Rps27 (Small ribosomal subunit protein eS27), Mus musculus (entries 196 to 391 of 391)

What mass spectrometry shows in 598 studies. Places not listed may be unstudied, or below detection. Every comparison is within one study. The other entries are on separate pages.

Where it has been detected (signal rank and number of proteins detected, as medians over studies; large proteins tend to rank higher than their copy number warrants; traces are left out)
- bone marrow-derived dendritic cells: no. 1100 of 2900 (2 studies, 570 to 1700)
- alveolar macrophages: no. 1300 of 4000 (1 study)
- podocytes: no. 1600 of 5500 (2 studies, 810 to 2300)
- B cells: no. 1700 of 6800 (2 studies, 740 to 2700)
- Hoxb8-FL cells: no. 1100 of 2600 (1 study)
- 1-cell embryo: no. 840 of 1500 (1 study)
- left atrium: no. 1600 of 5300 (2 studies, 600 to 2500)
- lens fiber cells: no. 1000 of 2300 (1 study)
- cortex: no. 1400 of 4200 (3 studies, 760 to 3300)
- blood basophils: no. 1400 of 3700 (1 study)
- striatum: no. 1500 of 4700 (7 studies, 460 to 2200)
- subcutaneous white adipose tissue: no. 1700 of 5900 (2 studies, 1400 to 2000)
- MII oocytes: no. 1600 of 5200 (2 studies, 1500 to 1800)
- mammary tumor cells: no. 1200 of 2700 (1 study)
- late 1-cell embryo: no. 1600 of 5200 (2 studies, 1400 to 1900)
- heart left ventricle: no. 1200 of 2900 (4 studies, 910 to 2300)
- glomeruli: no. 2300 of 9700 (1 study)
- lung tumor: no. 1600 of 5000 (2 studies, 1100 to 2200)
- right atrium: no. 1700 of 5500 (2 studies, 580 to 2800)
- activated B cells: no. 2100 of 7800 (2 studies, 590 to 3500)
- hippocampus: no. 1600 of 4700 (24 studies, middle half 1300 to 2600)
- sperm: no. 1600 of 4200 (3 studies, 740 to 2400)
- cortico-hippocampal neurons: no. 1500 of 3800 (1 study)
- gonadal adipose tissue: no. 2000 of 6400 (1 study)
- spinal cord neural stem cells: no. 1900 of 5400 (1 study)
- late 2-cell embryo: no. 1900 of 5200 (2 studies, 1700 to 2100)
- 4-cell embryo: no. 1500 of 3300 (2 studies, 930 to 2100)
- metaphase II oocytes: no. 1100 of 1600 (1 study)
- prefrontal cortex: no. 2100 of 6200 (3 studies, 1600 to 2600)
- mixed forebrain culture: no. 1600 of 3300 (1 study)
- muscle-tendon junction: no. 1600 of 3400 (1 study)
- forebrain: no. 1200 of 1800 (1 study)
- cortical cultures: no. 1800 of 4200 (1 study)
- cerebrospinal fluid: no. 1300 of 2200 (1 study)
- synovial fluid cells: no. 1600 of 3100 (1 study)
- cortical cultures (Mus musculus with Human alphaherpesvirus 1): no. 1800 of 4100 (1 study)
- NCU10K cells: no. 1800 of 3600 (1 study)
- superior mesenteric artery: no. 1400 of 2400 (1 study)
- KP-1 cells: no. 1800 of 3600 (1 study)
- ML-1 cells: no. 2500 of 7000 (1 study)
- Th17 cells: no. 2000 of 4600 (2 studies, 960 to 3100)
- rectus femoris muscle: no. 1500 of 2700 (1 study)
- medial prefrontal cortex: no. 1500 of 2400 (1 study)
- reprogrammed hepatocytes: no. 1900 of 3800 (1 study)
- heart infarct border zone: no. 1700 of 2900 (1 study)
- cardiomyocytes: no. 2400 of 5800 (2 studies, 1300 to 3500)
- bone marrow-derived dendritic cells (Mus musculus with Murine coronavirus): no. 1600 of 2600 (1 study)
- lung neutrophils: no. 2000 of 3800 (1 study)
- colon epithelial cells: no. 2700 of 6800 (3 studies, 660 to 3000)
- KPK cells: no. 2100 of 3700 (1 study)
- nucleus accumbens: no. 2500 of 5400 (1 study)
- cortical neurons (Mus musculus with West Nile virus): no. 2500 of 4800 (1 study)
- nucleus pulposus: no. 2300 of 4300 (1 study)
- neural retina: no. 2800 of 6200 (2 studies, 2600 to 3000)
- thalamus: no. 3400 of 8800 (1 study)
- alveolar type 2 cells: no. 2300 of 3700 (1 study)
- lung fibroblasts: no. 3200 of 7100 (1 study)
- liver endothelial cells: no. 2600 of 4100 (1 study)
- diaphragm: no. 3300 of 6100 (1 study)
- MH22a cells: no. 3400 of 6300 (1 study)
- colon epithelium (Mus musculus with Citrobacter rodentium): no. 3700 of 6300 (1 study)
- E0771 cells: no. 3700 of 6000 (1 study)

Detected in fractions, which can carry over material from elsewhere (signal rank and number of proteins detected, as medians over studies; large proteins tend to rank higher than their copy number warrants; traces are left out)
- RAW264.7 cells, phagosomes: no. 56 of 2800 (1 study)
- C2C12 cells, cytoplasm: no. 110 of 6900 (1 study)
- stem cells, chromatin: no. 110 of 4300 (1 study)
- Neuro-2a cells, insoluble fraction: no. 52 of 800 (1 study)
- neocortex, polysomes: no. 93 of 2000 (1 study)
- tail tendon, soluble fraction: no. 150 of 2600 (1 study)
- forebrain, ribosome-enriched fraction: no. 69 of 400 (1 study)
- GT1-7 cells, light organelle pellet: no. 210 of 3500 (1 study)
- bone marrow-derived dendritic cells, phagosomes: no. 180 of 2300 (1 study)
- GT1-7 cells, mitochondria: no. 220 of 3400 (1 study)
- neocortex, 80S ribosomes: no. 190 of 2200 (1 study)
- C2C12 cells, nucleus: no. 310 of 5800 (1 study)
- Neuro-2a cells, soluble fraction: no. 150 of 1300 (1 study)
- bone marrow, membranes: no. 440 of 8500 (1 study)
- embryonic tissues, ribosomes: no. 110 of 570 (1 study)
- macrophages, ribosomes: no. 220 of 1400 (1 study)
- dental epithelium, nucleus: no. 260 of 2000 (1 study)
- embryonic stem cells, cytosol: no. 340 of 3300 (1 study)
- embryonic stem cells, nucleus: no. 380 of 4200 (3 studies, 310 to 750)
- embryonic stem cells, mitotic chromosomes: no. 330 of 3100 (1 study)
- cortical neuron soma, soma: no. 460 of 5800 (1 study)
- liver, nuclear extract: no. 490 of 6500 (1 study)
- lung, nuclear extract: no. 530 of 7400 (1 study)
- bone marrow-derived macrophages, phagosomes: no. 280 of 2100 (1 study)
- cytotoxic T cells, culture medium: no. 210 of 1000 (1 study)
- pluripotent stem cells, chromatin: no. 510 of 5600 (1 study)
- embryonic stem cells, ribosome-associated proteins: no. 190 of 730 (1 study)
- J774 macrophages, light membranes: no. 410 of 3100 (1 study)
- pachytene/diplotene/diakinesis spermatocytes, chromatin: no. 350 of 2000 (1 study)
- embryonic stem cells, acid-extracted histones: no. 270 of 1200 (1 study)
- liver, membranes: no. 470 of 3500 (1 study)
- embryonic stem cells, ribosome pellet: no. 220 of 730 (1 study)
- bone marrow, cytoplasm: no. 720 of 7300 (1 study)
- cerebral cortex, cytosol: no. 770 of 8200 (1 study)
- E0771 LM2 cells, plasma membrane: no. 500 of 3300 (1 study)
- splenic dendritic cells, plasma membrane: no. 340 of 1400 (1 study)
- brown adipocytes, mitochondria: no. 520 of 3200 (1 study)
- brain endothelial cells, extracellular vesicles: no. 660 of 4900 (1 study)
- embryonic stem cells, chromatin: no. 580 of 3500 (2 studies, 570 to 580)
- testis, 80S ribosomes: no. 360 of 1400 (1 study)
- gonadal white adipocytes, culture medium: no. 830 of 6900 (1 study)
- hippocampus, cytosol: no. 930 of 7800 (1 study)
- brain endothelial cells, culture medium: no. 480 of 2000 (1 study)
- leptotene/zygotene spermatocytes, chromatin: no. 450 of 1700 (1 study)
- kidney, nuclear extract: no. 1100 of 7200 (1 study)
- hippocampus, synaptosomes: no. 980 of 5600 (2 studies, 440 to 1500)
- T-cell blasts, T-cell immunological synaptosomes: no. 780 of 3300 (1 study)
- epiblast stem cells, chromatin: no. 860 of 4000 (1 study)
- heart, decellularized extracellular matrix: no. 730 of 2600 (1 study)
- T-cell blasts, exosomes: no. 810 of 3100 (1 study)
- liver, cytoplasm: no. 1200 of 6600 (1 study)
- MH-S cells, extracellular vesicles: no. 990 of 4300 (1 study)
- embryonic stem cells, nuclear extract: no. 1000 of 3800 (1 study)
- bone marrow neutrophils, neutrophil extracellular traps: no. 1200 of 4600 (1 study)
- cerebral cortex, synaptosomes: no. 1600 of 8100 (1 study)
- bone marrow neutrophils, neutrophil extracellular traps (Mus musculus with SFTS virus): no. 1100 of 4200 (1 study)
- spinal cord, insoluble fraction: no. 1100 of 3800 (1 study)

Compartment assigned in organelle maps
- ribosome: kidney, liver, tibialis anterior muscle

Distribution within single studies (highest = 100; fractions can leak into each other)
- blastocyst 100, morula 47, 4-cell embryo 19, metaphase II oocytes 17, down to 2-cell embryo 9
- spleen 100, thymus 86, lung 25, kidney 8
- blastocyst 100, morula 57, 8-cell embryo 34, MII oocytes 28, down to 4-cell embryo 20
- small intestine 100, bone marrow 82, spleen 72, large intestine 53, down to skeletal muscle 23
- fractions of neural stem cells: cytosol 100, whole 77, nucleus 40
- fractions of 4T1 cells: 2800 g pellet 100, small extracellular vesicles 92, large extracellular vesicles 82, blebbisomes 25, down to motile vesicles 6

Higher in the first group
- 8-cell embryo vs 4-cell embryo [mouse oocytes and preimplantation embryos]: 1.6x (n=3)
- angiotensin II infusion vs saline [aorta segments of adult male Apoe-/- mice]: 1.7x (n=48)
- angiotensin II infusion vs saline [aorta segments of adult male Ldlr-/- mice]: 1.6x (n=48)
- LPS + IL-4 stimulation vs naive [primary B cells from mouse lymph nodes, activated in culture]: 2x (n=3)
- activated vs naive [primary B cells from mouse lymph nodes]: 4.4x (n=3)
- LPS and IL-4 (24 h) vs naive [CD19+ B cells sorted from lymph nodes of adult C57BL/6 mice]: 2.4x (n=3)
- anti-CD40 (40 h) vs naive [B cells purified from lymph nodes of adult C57BL/6 mice]: 2.5x (n=3)
- anti-CD40 + IL-4 (40 h) vs naive [B cells purified from lymph nodes of adult C57BL/6 mice]: 3.2x (n=3)
- anti-IgM (40 h) vs naive [B cells purified from lymph nodes of adult C57BL/6 mice]: 3.7x (n=3)
- anti-IgM + anti-CD40 (40 h) vs naive [B cells purified from lymph nodes of adult C57BL/6 mice]: 3.1x (n=3); this study has 2 more such comparisons
- blastocyst vs full-grown oocyte [blastocysts from C57BL/6J female x PWK/PhJ male mice, cultured in vitro from 8-cell embryos vs full-grown oocytes of C57BL/6J female mice]: 2.4x (n=2)
- leukemia with heterozygous mutant IL7R vs control pro/pre-B cells [sorted CD45-intermediate B220-intermediate IgM-negative pro- and pre-B cell precursors from bone marrow of mice]: 1.6x (n=3)
- 24 h anti-CD3/CD28 activation vs resting, wild type [naive CD4 T cells sorted from lymph nodes of mice]: 1.9x (n=3)
- insulin glargine vs vehicle, in Atm knockout [cerebellum of adult mice]: 1.6x (n=3)
- DSS colitis day 80 vs healthy [decellularized extracellular matrix of colon from mice]: 1.5x (n=5)
- 72 h vs 0 h [mouse embryonic stem cell-derived gastruloids]: 1.7x (n=3)
- medium from Atg7 knockout adipocytes vs medium from wild type adipocytes, both on high-fat diet [medium conditioned for 24 h by gonadal white adipose tissue adipocytes from high-fat-diet-fed mice]: 2.1x (n=4)
- Pam3CSK4 (100 ng/mL, 6 h) vs untreated [immortalized bone-marrow-derived macrophages from mice]: 1.6x (n=3)
- unilateral ureteral obstruction vs sham operation [kidney of adult mice]: 1.5x (n=5)
- 30% caloric restriction vs ad libitum feeding, both with vehicle [kidney of adult male C57Bl6 mice]: 2.1x (n=5)
- DEN-induced tumor vs saline-treated liver [mitochondria isolated from liver of adult C3H/HeJ mice]: 1.8x (n=8)
- DEN-induced tumor vs nontumor tissue of DEN-treated mice [mitochondria isolated from liver of adult C3H/HeJ mice]: 1.7x (n=9)
- MYC-driven hepatocellular carcinoma (MYC on) vs normal liver (MYC off) [liver of LAP-tTA/tetO-MYC mice]: 1.9x (n=9)
- morula vs 8-cell embryo [mouse oocytes and preimplantation embryos]: 1.7x (n=3)
- 24 h activation with anti-CD3/CD28 vs resting, young mice [naive CD4+ T cells purified from spleens of mice]: 1.7x (n=3)
- Pkp2 conditional knockout vs control [right ventricle of mice]: 1.6x (n=5)

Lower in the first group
- MYCi361 vs untreated, both activated [primary B cells from mouse lymph nodes]: 1.7x (n=3)
- 4 weeks vs 1 week of age [brain of C57BL/6J mice]: 1.6x (n=9)
- ZNG1 mutant vs wild type, both with Beng50 [cultured mouse cells with mutant ZNG1 vs cultured mouse cells with wild-type ZNG1]: 1.6x (n=4)
- CYLD-deficient vs wild-type, day 3 of reprogramming [mouse embryonic fibroblasts and early iPSC colonies during reprogramming with Yamanaka factors]: 2.1x (n=3)
- day 4 neutrophils vs day 0 progenitors, control cells [neutrophils differentiated from mouse Hoxb8 cells for 4 days vs mouse Hoxb8 cell-derived progenitors, before differentiation]: 2.7x (n=3)
- day 21 vs day 7 of osteogenic differentiation [matrix vesicles isolated from extracellular matrix of MC3T3-E1 mouse osteoblast cultures]: 2.2x (n=3)
- valinomycin vs vehicle [mouse NIH-3T3 fibroblasts]: 5.6x (n=3)
- IFN-γ activation vs resting [phagosomes isolated from RAW264.7 mouse macrophages]: 2.4x (n=3)

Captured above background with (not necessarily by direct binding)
- astrocyte TurboID endfoot pull-down vs tdTomato control pull-down, both PBS-injected [streptavidin pull-downs of biotinylated proteins from isolated cortical blood vessels of adult mice with astrocyte-specific AAV expression]: 2.7x (n=3)
- astrocyte TurboID endfoot pull-down vs tdTomato control pull-down, both LPS-injected [streptavidin pull-downs of biotinylated proteins from isolated cortical blood vessels of adult mice with astrocyte-specific AAV expression]: 3.9x (n=3)
- wild-type bait pull-down vs control pull-down [affinity pull-downs from cultured mouse cells]: 7.1x (n=3)
- TUBA4A pull-down vs GFP alone [affinity pull-downs from cultured mouse cells]: 18x (n=8)
- EED pull-down vs control IgG [co-immunoprecipitations from wild-type mouse embryonic stem cells]: 3.3x (n=3)
- GTF3C1 pull-down vs control pull-down [anti-FLAG pull-downs from mouse embryonic stem cells]: quantified only in GTF3C1 bait (n=3)
- GST-Zfp697 pull-down vs GST alone [GST pull-downs from nuclear extracts of livers of adult male C57BL/6N mice]: quantified only in GST-Zfp697 (n=3)
- p60-AmotL2 BioID vs empty vector BioID, both with biotin [biotin-treated BioID pull-downs from mouse MS1 endothelial cells]: quantified only in p60-AmotL2 (n=3)
- HA-FLAG-CCNF pull-down vs HA-FLAG-TBC1D7 pull-down [anti-HA pull-downs from mouse N2a cells stably expressing HA-FLAG-tagged proteins]: 3.2x (n=3)
- SSBP1 antibody vs PABPC1 antibody [antibody-guided proximity-labeling pull-downs from mouse RAW264.7 macrophage cells]: 2.7x (n=3)
- double-stranded ISD vs single-stranded ISD DNA [nucleic acid affinity pull-downs from lysates of mouse RAW 264.7 macrophages]: 2.3x (n=4)
- RNA:ISD hybrid vs single-stranded ISD DNA [nucleic acid affinity pull-downs from lysates of mouse RAW 264.7 macrophages]: 2.3x (n=4)
- 5' cap0 dsRNA vs 5' hydroxyl dsRNA [nucleic acid affinity pull-downs from lysates of mouse RAW 264.7 macrophages]: 4.8x (n=4)

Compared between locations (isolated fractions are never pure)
- MoVes vs small EVs [extracellular vesicles from mouse 4T1 breast cancer cells]: 14x lower (n=3)
- MoVes vs large EVs [extracellular vesicles from mouse 4T1 breast cancer cells]: 17x lower (n=3)
- GFP-positive interneurons vs GFP-negative cells, both sham [Mus musculus]: 2.1x lower (n=6)
- villi vs crypts, both pair-fed [Mus musculus]: 1.9x lower (n=7)
- kidney vs brain [Mus musculus]: 1.4x higher (n=2)
- kidney vs liver, ZT4 [Mus musculus nuclear extract]: 2.4x lower (n=3)
- kidney vs liver, ZT7 [Mus musculus nuclear extract]: 2.8x lower (n=3)
- liver vs brain [Mus musculus]: 1.4x higher (n=2)
- lung vs kidney [Mus musculus]: 2.8x higher (n=3)
- lung vs liver [Mus musculus membranes]: 6.3x lower (n=3)
- lung vs liver, ZT7 [Mus musculus nuclear extract]: 2.8x lower (n=3)
- nucleus vs whole cell input [mouse neural stem cells]: 1.9x lower (n=4)
- nucleus vs cytosol [mouse neural stem cells]: 2.5x lower (n=4)
- right atrium vs right ventricle [heart tissue of mice]: 3.3x lower (n=3)
- epithelial cell-enriched fraction vs whole jejunum tissue [Mus musculus]: 2x lower (n=9)
- TIS vs parental cell lysate [Mus musculus T-cell blasts]: 3.3x lower (n=3)
- exosomes vs parental cell lysate [Mus musculus T-cell blasts]: 2.5x lower (n=3)

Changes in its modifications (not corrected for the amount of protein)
- S11 phosphorylation (Q6ZWU9): dexamethasone vs untreated, both unstimulated [mouse 3T3-L1 adipocytes differentiated in culture]: 1.8x lower (n=4)
- S11 phosphorylation (Q6ZWU9): Fgfr2 lacking exon 18 overexpression vs GFP [mouse NMuMG mammary epithelial cells stably expressing the indicated construct]: 1.5x lower (n=4)
- S78 phosphorylation (Q6ZWU9): EPO vs untreated, wild-type JAK2 [mouse Ba/F3 pro-B cells expressing JAK2]: 2.5x higher (n=4)
- S78 phosphorylation (Q6ZWU9): 32 °C vs 37 °C, both in 350 mOsm/l medium [quiescent primary lung fibroblasts from mice, grown to confluence in culture]: 2.6x lower (n=2)
- Y31 phosphorylation (Q6ZWU9): full-length Fgfr2 overexpression vs GFP [mouse NMuMG mammary epithelial cells stably expressing the indicated construct]: quantified only in Fgfr2-FL (n=4)
- Y31 phosphorylation (Q6ZWU9): Fgfr2 lacking exon 18 vs full-length Fgfr2 [mouse NMuMG mammary epithelial cells stably expressing the indicated construct]: 2.6x lower (n=4)